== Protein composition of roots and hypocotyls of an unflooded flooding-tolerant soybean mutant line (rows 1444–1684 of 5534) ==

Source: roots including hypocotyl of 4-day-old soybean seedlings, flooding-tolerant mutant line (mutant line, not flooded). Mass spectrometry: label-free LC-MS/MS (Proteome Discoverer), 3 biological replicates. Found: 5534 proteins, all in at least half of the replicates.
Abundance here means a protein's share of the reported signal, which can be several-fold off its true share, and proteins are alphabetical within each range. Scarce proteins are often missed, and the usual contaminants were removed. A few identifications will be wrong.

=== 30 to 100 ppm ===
4CL1 (4-coumarate:coenzyme A ligase); AOC4 (Allene-oxide cyclase); B1NC19 (Putative cysteine protease); C6SV79 (Complex III subunit 9); C6SYP7 (Dirigent protein); C6T041 (Ribulose-phosphate 3-epimerase); C6T2C1 (ML domain-containing protein); C6T5C4 (Succ_DH_flav_C domain-containing protein); C6T9B4 (Dihydroorotase); C6T9H0 (Mevalonate kinase); C6TD06 (Photosystem II 22 kDa protein, chloroplastic); C6TDL9 (Glutathione transferase); C6TDP2 (Longin domain-containing protein); C6TEE9 (Protein CDI).
C6TEX4 (Mitochondrial outer membrane protein porin 6); C6TFE6 (Ribosomal_S10 domain-containing protein); C6TGW7 (Inositol-1-monophosphatase); C6TI50 (Peroxidase); C6TI60 (J domain-containing protein); C6TI71 (WHy domain-containing protein); C6TJ77 (CRAL-TRIO domain-containing protein); C6TJQ6 (RRM domain-containing protein); C6TK02 (Sucrose-phosphate phosphatase); C6TMK3 (Cysteine proteinase inhibitor); C6TNC4 (Aminomethyltransferase); C6TNH2 (EF-hand domain-containing protein); COPE2 (Coatomer subunit epsilon); copz1 (Coatomer subunit zeta).
CYN (Cyanate hydratase); CYP72A67 (Cytochrome P450 monooxygenase); CYP9 (Peptidylprolyl isomerase); D-II (BOWMAN_BIRK domain-containing protein); DHAR2 (DHAR class glutathione S-transferase); DHPS1 (4-hydroxy-tetrahydrodipicolinate synthase); GLYMA_01G217700 (Thaumatin-like protein); GLYMA_02G028400 (Uncharacterized protein); GLYMA_03G110200 (Uncharacterized protein); GLYMA_03G118800 (RRM domain-containing protein); GLYMA_03G120900 (NAC-A/B domain-containing protein); GLYMA_03G246900 (EF-hand domain-containing protein); GLYMA_04G093400 (GRAM domain-containing protein); GLYMA_04G240800 (Alcohol dehydrogenase 1).
GLYMA_05G046700 (Citrulline--aspartate ligase); GLYMA_05G114900 (Elongation factor 1-alpha); GLYMA_05G171400 (CPSF_A domain-containing protein); GLYMA_06G078500 (Proteasome subunit beta); GLYMA_06G156400 (RCC1-like domain-containing protein); GLYMA_07G130200 (Uncharacterized protein); GLYMA_08G050100 (T-complex protein 1 subunit delta); GLYMA_09G070700 (Methylthioribose-1-phosphate isomerase); GLYMA_09G134500 (C2 domain-containing protein); GLYMA_09G154000 (DUF89 domain-containing protein); GLYMA_09G169400 (Transmembrane 9 superfamily member); GLYMA_09G173500 (Prohibitin); GLYMA_09G231200 (BAG domain-containing protein); GLYMA_10G016200 (Fumarate hydratase).
GLYMA_10G067500 (Pyr_redox_2 domain-containing protein); GLYMA_10G156900 (Glycinamide ribonucleotide synthetase); GLYMA_10G245200 (40S ribosomal protein S3a); GLYMA_11G034000 (Tonoplast intrinsic protein); GLYMA_11G043900 (Malate dehydrogenase); GLYMA_11G047400 (Uncharacterized protein); GLYMA_14G081700 (Succinate dehydrogenase subunit 5, mitochondrial); GLYMA_14G201700 (Peroxidase); GLYMA_15G087200 (SOR_SNZ domain-containing protein); GLYMA_15G234300 (Peptidase A1 domain-containing protein); GLYMA_16G008600 (Flavonoid 3'-monooxygenase); GLYMA_17G143200 (Ribosomal protein L15); GLYMA_17G254900 (Cysteine proteinase); GLYMA_18G154900 (Cytochrome b5 heme-binding domain-containing protein).
GLYMA_18G238400 (AB hydrolase-1 domain-containing protein); GLYMA_20G147600 (Seed maturation protein PM25); GMP1 (GDP-D-mannose pyrophosphorylase); GS (Chloroplast glutamine synthetase); GSA1 (Glutamate-1-semialdehyde 2,1-aminomutase, chloroplastic); GSTU59 (Glutathione S-transferase GST 11); GT4 (Glycosyltransferase); LOC100305503 (Uncharacterized protein); LOC100305531 (V-type proton ATPase subunit F); LOC100306654 (Glycine cleavage system H protein); LOC100499665 (40S ribosomal protein S14); LOC100499808 (Uncharacterized protein); LOC100499963 (Ribosomal_L28e domain-containing protein); LOC100500096 (Glutaredoxin-dependent peroxiredoxin).
LOC100500164 (Ribosomal_L18e/L15P domain-containing protein); LOC100500491 (AB hydrolase-1 domain-containing protein); LOC100527911 (40S ribosomal protein S16); LOC100775182 (PKS_ER domain-containing protein); LOC100775219 (Beta-glucosidase); LOC100776597 (ATP-dependent 6-phosphofructokinase); LOC100776780 (Glycylpeptide N-tetradecanoyltransferase); LOC100776866 (Inositol hexakisphosphate and diphosphoinositol-pentakisphosphate kinase); LOC100777077 (Sec8_exocyst domain-containing protein); LOC100777154 (ADP,ATP carrier protein); LOC100777195 (Inhibitor I9 domain-containing protein); LOC100777287 (Lactase); LOC100777567 (WD_REPEATS_REGION domain-containing protein); LOC100777802 (Myosin-17-like).
LOC100777903 (AAI domain-containing protein); LOC100778091 (RNA helicase); LOC100779122 (Xyloglucan endotransglucosylase/hydrolase); LOC100779355 (Phosphoserine aminotransferase); LOC100779387 (Chlorophyll a-b binding protein, chloroplastic); LOC100779904 (Histone H4); LOC100779929 (RRM domain-containing protein); LOC100780006 (Protein ROOT HAIR DEFECTIVE 3 homolog); LOC100780156 (Ig-like domain-containing protein); LOC100780325 (3-hydroxyacyl-CoA dehydrogenase); LOC100780375 (Uncharacterized protein); LOC100780465 (NmrA domain-containing protein); LOC100780764 (Epimerase domain-containing protein); LOC100780873 (Glutamine synthetase).
LOC100781040 (O-fucosyltransferase family protein); LOC100781189 (Uncharacterized protein); LOC100781275 (MI domain-containing protein); LOC100781483 (Cyclase); LOC100781923 (11-oxo-beta-amyrin 30-oxidase); LOC100782688 (Aconitase_C domain-containing protein); LOC100782712 (WD_REPEATS_REGION domain-containing protein); LOC100783609 (Fn3_like domain-containing protein); LOC100784442 (Polyadenylate-binding protein); LOC100784610 (ANK_REP_REGION domain-containing protein); LOC100784626 (CULLIN_2 domain-containing protein); LOC100785544 (Uncharacterized protein); LOC100786059 (TPR_REGION domain-containing protein); LOC100786727 (WD_REPEATS_REGION domain-containing protein).
LOC100787076 (ENTH domain-containing protein); LOC100787210 (Adenosylhomocysteinase); LOC100787307 (alcohol dehydrogenase); LOC100787373 (Suppressor of forked domain-containing protein); LOC100788630 (Peptidase A1 domain-containing protein); LOC100788717 (Sucrose synthase); LOC100788825 (Cytochrome b5 heme-binding domain-containing protein); LOC100788978 (Poly [ADP-ribose] polymerase); LOC100789133 (NADH dehydrogenase [ubiquinone] 1 alpha subcomplex subunit 13); LOC100789781 (Cytochrome c domain-containing protein); LOC100790882 (Indole-3-glycerol-phosphate synthase); LOC100791278 (NAD(P)-bd_dom domain-containing protein); LOC100791298 (Glutamyl-tRNA synthetase); LOC100791491 (Uncharacterized protein).
LOC100791657 (Ribosomal_L18e/L15P domain-containing protein); LOC100791934 (Calcium-transporting ATPase); LOC100791935 (Glycosyltransferase); LOC100792299 (Small ubiquitin-related modifier); LOC100793920 (Vesicle tethering protein Uso1/P115-like head domain-containing protein); LOC100793964 (Electron transfer flavoprotein subunit alpha); LOC100794736 (Splicing factor 3A subunit 1); LOC100795551 (SSD domain-containing protein); LOC100795694 (Dynamin-related protein 1C); LOC100796010 (Glutathione transferase); LOC100796104 (Methyltransferase); LOC100796142 (PRA1 family protein); LOC100797049 (Nardilysin-like); LOC100797842 (Cysteine proteinase inhibitor).
LOC100798150 (Alpha-mannosidase); LOC100798307 (Uncharacterized protein); LOC100798328 (Branched-chain-amino-acid aminotransferase); LOC100798407 (Pyruvate dehydrogenase E1 component subunit beta); LOC100798588 (ABC transporter domain-containing protein); LOC100799135 (Cytochrome b-c1 complex subunit Rieske, mitochondrial); LOC100799569 (Uncharacterized protein); LOC100799779 (26S proteasome non-ATPase regulatory subunit 2 homolog); LOC100799910 (PUA domain-containing protein); LOC100800203 (Water stress and hypersensitive response domain-containing protein); LOC100800847 (Glyco_transf_20 domain-containing protein); LOC100800911 (Caffeoyl-CoA O-methyltransferase); LOC100802384 (Importin N-terminal domain-containing protein); LOC100802847 (Glyoxylate/succinic semialdehyde reductase 1).
LOC100802888 (Uncharacterized protein); LOC100803493 (Apoptosis inhibitor 5); LOC100803802 (WEB family protein); LOC100804103 (Beta-galactosidase); LOC100804300 (Usp domain-containing protein); LOC100805310 (Chlorophyll a-b binding protein, chloroplastic); LOC100805354 (PROP1-like PPR domain-containing protein); LOC100805441 (SH3 domain-containing protein); LOC100805839 (Fn3_like domain-containing protein); LOC100805853 (Lipase_GDSL domain-containing protein); LOC100805865 (ENTH domain-containing protein); LOC100806361 (Uncharacterized protein); LOC100807615 (Pyruvate kinase); LOC100807796 (Aminotran_1_2 domain-containing protein).
LOC100807970 (Glucose-6-phosphate 1-epimerase); LOC100808020 (Protein RETICULATA-RELATED 4, chloroplastic); LOC100808324 (Phosphotransferase); LOC100808383 (Serine/threonine protein kinase); LOC100808412 (Carboxypeptidase); LOC100808739 (EF-hand domain-containing protein); LOC100808820 (Bet_v_1 domain-containing protein); LOC100809120 (3-deoxy-8-phosphooctulonate synthase); LOC100809163 (Riboflavin synthase); LOC100809877 (Leucine zipper-EF-hand-containing transmembrane protein 1); LOC100810915 (DUF1682 family protein); LOC100811288 (Pyridoxal kinase); LOC100811870 (Ubiquitin-like domain-containing protein); LOC100811995 (Uncharacterized protein).
LOC100812259 (Protein kinase domain-containing protein); LOC100812604 (indole-3-acetaldehyde oxidase); LOC100812790 (Fumarylacetoacetase); LOC100812918 (2-isopropylmalate synthase); LOC100813160 (3-hydroxyisobutyryl-CoA hydrolase); LOC100813170 (40S ribosomal protein S8); LOC100813197 (Cyclic nucleotide-binding domain-containing protein); LOC100813240 (ACB domain-containing protein); LOC100813299 (MHD1 domain-containing protein); LOC100813636 (Ferredoxin); LOC100813909 (Eukaryotic translation initiation factor 6); LOC100814183 (AA_kinase domain-containing protein); LOC100814366 (Glycine cleavage system P protein); LOC100814374 (Protein disulfide isomerase family protein).
LOC100814410 (Lipoxygenase); LOC100814603 (Geranylgeranyl reductase); LOC100814751 (20 kDa chaperonin, chloroplastic); LOC100814831 (Dolichyl-diphosphooligosaccharide--protein glycosyltransferase subunit 2); LOC100815229 (PALP domain-containing protein); LOC100815385 (V-SNARE domain-containing protein); LOC100815506 (Nop domain-containing protein); LOC100815844 (NADPH--cytochrome P450 reductase); LOC100815862 (5'-nucleotidase); LOC100816018 (Dolichyl-diphosphooligosaccharide--protein glycotransferase); LOC100816132 (Ubiquitin-like modifier-activating enzyme 5); LOC100816213 (Serine hydroxymethyltransferase); LOC100816776 (STI1 domain-containing protein); LOC100816859 (non-specific serine/threonine protein kinase).
LOC100817153 (Oxidored_q6 domain-containing protein); LOC100817183 (Selenoprotein O); LOC100817506 (RNA helicase); LOC100817607 (AIR synthase); LOC100819189 (alpha-1,2-Mannosidase); LOC100819481 (4-hydroxy-3-methylbut-2-en-1-yl diphosphate synthase (ferredoxin), chloroplastic); LOC100819978 (Pectin acetylesterase); LOC548033 (Beta-ketoacyl-[acyl-carrier-protein] synthase III); P34 (34 kDa maturing seed protein); Q39834 (Clathrin heavy chain); SG-9 (Glycosyltransferase); SGF14O (14_3_3 domain-containing protein); SOYAP1 (Aspartic proteinase); TSA (Tryptophan synthase).
ugt1 (Glucosyltransferase); UGT91H9 (Glycosyltransferase); USP1 (UDP-sugar pyrophosphorylase 1).